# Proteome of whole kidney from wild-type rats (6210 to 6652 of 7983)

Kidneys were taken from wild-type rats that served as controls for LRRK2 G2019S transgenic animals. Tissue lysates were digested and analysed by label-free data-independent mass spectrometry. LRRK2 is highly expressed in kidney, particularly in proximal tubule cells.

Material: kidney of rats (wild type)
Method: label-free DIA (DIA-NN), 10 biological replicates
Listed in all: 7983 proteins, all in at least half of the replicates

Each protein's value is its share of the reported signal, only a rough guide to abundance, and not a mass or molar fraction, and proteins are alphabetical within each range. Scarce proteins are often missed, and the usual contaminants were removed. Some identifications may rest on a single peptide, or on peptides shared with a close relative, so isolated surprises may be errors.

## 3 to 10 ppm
gene	accession
A0A096MJ98	A0A096MJ98
A0A0G2K4D5	A0A0G2K4D5
A0A0G2K4I8	A0A0G2K4I8
A0A0G2K5D2	A0A0G2K5D2
A0A0G2K6T8	A0A0G2K6T8
AABR07034730.3	M0R4Z4
AABR07061001.1	A0A0G2K3L5
Aacs	Q9JMI1
Abca1	F1LNL3
Abitram	D4AE08
Acvr2a	P38444
Adamtsl4	Q4FZU4
Adarb1	P51400
Adcy9	M0R5U4
Adipor1	G3V6I6
Afap1	Q8VH46
Ager	Q63495
Agtr1	P25095
Akap11	Q62924
Akap7	Q6JP77
Aldh1a3	A0A0G2JUS6
Amy2	P00689
Amz2	Q400C7
Ap1s2	A0A0G2JXX9
Ap4e1	D3ZX21
Ap4m1	Q2PWT8
Ap4s1	F1M5X2
Apbb1ip	D3ZDZ1
Apob	Q7TMA5
Apobr	A0A0G2K7M4
Aqp7	P56403
Arhgef40	A0A0G2JZE7
Armc6	B2RYL4
Ascc2	D3ZPJ9
Atg9a	Q5FWU3
Atp7b	Q64535
Atxn1l	D3ZBC4
Axin1	O70239
Azi2	Q4KMA0
B3galt5	D4AB20
B4galt1	G3V722
B9d2	P0C5J3
Bbs4	D4A8B1
Bbs7	Q66H90
Bin3	Q68FW8
Bltp2	F1LSX1
Bop1	Q562C2
Bptf	A0A0G2K7N8
Brat1	D3ZSM9
Brd7	A0A0G2JTM7
C2h1orf52	D4A6E8
Ca8	Q5PPN4
Cacna1g	O54898
Calcrl	Q63118
Capn7	Q499T5
Carnmt1	Q5BJZ6
Cbl	D3ZV15
Cblb	Q8K4S7
Cbll1	D3ZS02
Ccdc126	B5DEZ3
Ccdc134	Q5M862
Ccdc80	Q6QD51
Ccdc88a	D3ZYD7
Ccnt1	D3ZC98
Ccnyl1	F1M4U0
Cd14	Q63691
Cd180	D3ZIP2
Cd248	D3ZN06
Cd320	Q5HZW5
Cd4	P05540
Cdk17	O35831
Cdkn1c	Q69DC0
Cdr2	Q4V7B9
Cfhr2	F1LWS4
Cfhr4	A0A0G2K975
Chchd7	D4AC73
Chd8	Q9JIX5
Chrne	P09660
Clcn2	P35525
Cldn3	Q63400
Cldn8	Q499Q7
Cln3	Q5XIH8
Clock	Q9WVS9
Clstn1	Q6Q0N0
Cnih4	D3ZTY0
Cox10	F1LVF4
Cox14	Q5XFV8
Cpeb2	A0A0G2K520
Cpn2	F1LQT4
Cpxm1	D3ZW78
Cracr2b	B0BNK9
Crebbp	Q6JHU9
Crim1	D4AEK3
Ctif	A0A0G2JZZ3
Ctse	P16228
Cul9	A0A0G2K652
Cutc	D4A6T5
Cwh43	D4A4R9
Cxxc1	A1A5S2
Cyb561d2	Q641Y1
Cyhr1	Q5BK76
Cyp27a1	P17178
Cyp2b2	P04167
Cyp4v2	A2RRT9
Cyth4	A0A0G2K0A0
Dbndd2	Q331S7
Dclk1	A0A0G2KB92
Dcun1d3	Q4V8B2
Ddx24	Q6VEU8
Dennd2b	D4A9H6
Dhps	Q6AY53
Dhrsx	B2RZ76
Dhx16	Q6MG13
Dhx38	D4A321
Dhx58	D3ZD46
Dicer1	E9PU15
Dimt1	G3V7R8
Dis3l	Q5U2P0
Dnaaf10	B1WC85
Dph5	Q569A7
Dpy19l1	D4AD75
Edem3	D4AB70
Eed	B5DF02
Eef1akmt1	B5DEG5
Eepd1	Q5XI74
Efnb2	B2B9A9
Eif1a	Q6VV72
Eif4enif1	D4ACF1
Elp4	F1M086
Emg1	D3ZDS4
Emx1	D3ZV90
Eogt	Q5NDL0
Ercc4	D3ZT95
Eri1	Q5FVR4
Esrra	Q5QJV7
Exoc3l4	B2GUV9
Exosc2	D3ZBP3
F1M9V3	F1M9V3
Fam117b	F1M8D5
Fbll1	D3ZVA5
Fbxl20	Q9QZH7
Fbxo21	F1M5Q6
Fbxw11	A0A0G2JVE0
Fcgr1a	A0A0B4J2J0
Fgd2	D3Z9I3
Fli1	Q4Z8P1
Fndc3b	D4A0W7
Foxk1	D3ZU55
Fpgt	A0A0G2K0C0
Frk	Q62662
Fuca2	Q6AYS4
Furin	P23377
Galnt14	Q6AYA4
Gemin6	G3V972
Ghr	P16310
Ghrl	Q9QYH7
Gigyf1	D3ZQJ3
Gle1	Q4KLN4
Gmeb2	O88873
Gna14	Q5EAP4
Golga1	D4A6K4
Gorab	B1H222
Gpalpp1	Q4V893
Gpc6	A0A096MJY1
Gpt	P25409
Gpx2	P83645
Gpx7	D3ZQI1
Grem1	O35793
Guca2b	P70668
Haus7	B0BN53
Heph	Q920H8
Herpud1	Q9ESS9
Hmgn3	M0R5I3
Hps4	A0A0G2K1L6
Hspbap1	Q5BKC6
Ifngr1	Q6P6T3
Ift140	F1LY69
Ift20	D3ZSV1
Ift46	Q6AXQ9
Ift74	Q5XIR2
Ift81	P83829
Ighv3-72l1	D4ACR1
Ikbip	Q5EAJ6
Il18	P97636
Il1rap	Q63621
Ing3	Q498T3
Inpp4a	Q62784
Ints13	D4A6N9
Ints14	Q66H58
Ints4	D3ZZQ6
Ints6	A0A0G2K7S2
Irf2bp1	D4AAZ8
Irgm	Q6AYC2
Itga2	A0A0G2K470
Itga5	A0A0G2K1E2
Jmjd8	Q6AY40
Kazn	Q5FWS6
Kdm3b	M0RDF1
Kdm5a	A0A096MJZ8
Khdrbs3	Q9JLP1
Khnyn	D3Z8M3
Kiaa1671	A0A0G2JZ88
Kin	D3ZRI6
Klhl42	D4A9Z3
Krr1	A1A5R3
Lbh	A0A0G2KAD4
Leng9	D3ZWP2
Lipe	P15304
LOC689959	D4A446
Lpcat2	F1LN03
Lrrc8e	Q3KRC6
Lrsam1	D3ZI42
Maco1	Q4V7D3
Maf1	Q5XIH0
Magix	Q6AYQ0
Map3k20	D4AE17
Masp2	Q9JJS8
Mbd3	F7EY92
Mbp	P02688
Mcf2l	Q63406
Med15	G3V684
Med9	A0A0G2K419
Meis2	A0A0G2JT27
Mettl15	F7F172
Mfsd10	D3ZD83
Mgat1	Q09325
Mgme1	Q5PPI6
Mgrn1	Q5XIQ4
Micu2	F1LMJ8
Mmtag2	Q5M9I6
Morf4l1	Q6AYU1
Mphosph8	G3V8T1
Mrpl20	B2GV62
Msh6	A0A1W2Q695
Msmo1	O35532
Mtrfr	F1LWN5
Mug2	Q6IE52
Mx1	P18588
Mx2	P18589
N4bp2	D3ZLS6
Nadk	F7EXV6
Nat2	P50298
Ncoa1	A0A0G2JZG4
Ncoa2	Q9WUI9
Ncor2	A0A0G2JU91
Nectin3	D4A5C0
Nelfcd	M0RAI9
Neo1	P97603
Nkrfl	A0A0G2JTH1
Nme7	Q9QXL7
Noc4l	Q5I0I8
Npc1	G3V7K5
Nphp4	G3V9Y6
Nr2f6	F1LP04
Nudt18	Q641Y7
Orai1	Q5M848
Osbpl2	Q5BK47
Osgin1	Q8R430
P4ha2	A0A0G2JYL4
Pabir1	Q6AYT4
Pacsin2	Q9QY17
Pald1	D3ZCT5
Parm1	Q6P9X9
Pbx1	F7EV88
Pcif1	D4A417
Pcmtd2	D3ZY20
Pcolce	O08628
Pcsk5	P41413
Pde1c	Q63421
Pdlim3	Q66HS7
Pes1	Q3B8N8
Phactr2	P62025
Phf11	Q5I0E2
Phf2	A0A0G2KAI2
Phip	F1M3B3
Phrf1	Q63625
Pias1	G3V9T0
Pigl	O35790
Pja1	A0A0U1RRV0
Pla2g12a	B0K018
Plekha2	F1LXA9
Plekhm2	D4A932
Pmvk	Q5RK24
Pnpla2	P0C548
Polr1b	O54888
Polr3c	Q5XIL3
Pom121	P52591
Ppp1r11	Q6MFY6
Ppp1r37	B2RYF1
Ppp1r9a	O35867
Ppp2r3a	D3ZLD7
Prickle1	Q71QF9
Prkce	P09216
Prkd1	Q9WTQ1
Prpf18	Q9JKB8
Psmd10	A0A0G2JZI5
Ptcd2	D4A9I4
Ptpn2	P35233
Ptrh1	D3ZI43
Pyroxd1	Q68FS6
Q4G008	Q4G008
Q5M845	Q5M845
Q5RJT0	Q5RJT0
R3hcc1	F1LZB0
R3hdm1	F1LNT3
Rab11fip1	Q3B7T9
Rab31	Q6GQP4
Ralgapa1	O55007
Ranbp9	F1LVV3
Rapgef2	F1M386
Rbm15b	D3ZHD6
rCG_21066	D3ZJW6
Rcor1	F1LXS5
Rfc4	B4F778
Rfc5	B5DF29
RGD1559909	D3ZK76
Rgp1	D4A196
Rgs10	P49806
Rhpn2	D4A8N7
Rilp	D3ZGA5
Rimoc1	A0A0G2JVL5
Ring1	Q6MGB6
Rint1	D4A4T6
Ripk3	Q9Z2P5
Rnase3	P70709
Rnf113a1	Q5PPN1
Rnf135	Q5M929
Rnf214	D4A3V4
Ropn1l	D3ZJ62
Rpap1	Q3T1I9
Rprd2	A0A0G2JTD1
Rps19bp1	A0A0U1RRW3
Rps6kb2	D4AE24
Rpusd4	Q4QQT0
Rrp12	M0R3M8
Rsrc2	Q5PQR4
Rtf2	Q3T1J8
Rtn1	Q64548
Samd4b	D4A769
Scd1	P07308
Sdhaf1	B0K036
Selenos	Q8VHV8
Sema4a	F7F3I7
Senp7	D3ZF42
Serpina10	Q62975
Sfswap	D3ZTQ1
Shfl	Q5RJN4
Sigmar1	Q9R0C9
Slc12a8	A0A0G2K244
Slc16a5	D4A3B5
Slc25a44	D3ZSN7
Slc35b1	Q6V7K3
Slc39a1	B5DEF5
Slc39a10	D4A517
Slc39a11	Q6P6S2
Slc43a1	F7FL53
Slc4a7	Q9R1N3
Slpi	A0A096MJ68
Smg7	A0A0U1RRS5
Snx13	A0A0G2JUH8
Spg11	A0A0G2JZP7
Srpk2	A0A0G2JX62
Ssh1	F1LWM1
St6gal1	P13721
Stau2	Q68SB1
Steep1	D4A067
Stim2	D4A5X1
Stk10	E9PTG8
Ston1	F1MAC6
Sufu	Q4V8C6
Surf6	Q5BJZ4
Syf2	Q4QRB2
Taf10	B4F7B2
Taf4	A0A0G2K849
Taf9b	Q62880
Tap1	P36370
Tarbp2	Q3SWU0
Tbc1d2	B5DFA1
Tbxas1	P49430
Tcea3	Q5BK74
Tdp2	Q3T1H5
Tecpr1	Q3ZBA0
Tex10	D4A401
Tfcp2l1	D3ZHA6
Tfeb	F7F5J1
Tgfbr1	P80204
Tgfbr3	P26342
Thg1l	Q5M965
Tle1	D3ZCM7
Tlr3	F1LN63
Tm7sf3	Q5FVF4
Tmcc3	A0A0G2K8Y7
Tmem168	Q5PQM0
Tmem174	Q68FU0
Tmem242	D4A7K0
Tmem79	Q3T1H8
Tmigd1	D3ZD96
Tnfaip8l2	Q6AYJ8
Tnnc1	Q4PP99
Toe1	A0A0G2JZE8
Tor2a	Q6AYR4
Traf4	B1WC90
Trak2	Q8R2H7
Trim65	D3ZY16
Trmt11	Q7TNK6
Trps1	D3ZEM6
Tsc22d2	A0A0G2K4L6
Tsku	Q6QMY6
Tti2	Q66H56
Ttl	Q9QXJ0
Txnl4a	D3ZSW5
Uba7	A0A0G2K735
Ube2q2	D4A1G2
Ubr5	Q62671
Ugt8	Q09426
Ulk3	D3ZHP7
Unk	D3ZV40
Usp11	Q5D006
Utp4	Q5I0C9
Uxt	Q63ZY7
Vav1	P54100
Vkorc1l1	Q6TEK3
Vps72	B1WC45
Wdcp	M0R4L9
Wdpcp	B1WC10
Wdr19	F1LV01
Wdr24	G3V8L0
Wdr4	D4A0Q3
Wwp2	F7EYF1
Xkr5	Q5GH58
Xpa	D4A981
Yeats4	B2RYE9
Ypel5	D4A4Q3
Zc3h12a	A0JPN4
Zdhhc17	E9PTT0
Zeb2	A0A0G2K8T6
Zer1	F1LQI6
Zfand3	Q5U2M7
Zfp598	D3ZR64
Zfp609	D4ACN4
Zfp629	D3ZJW5
Zfyve9	D3ZDC7
Zmynd11	F7EXH3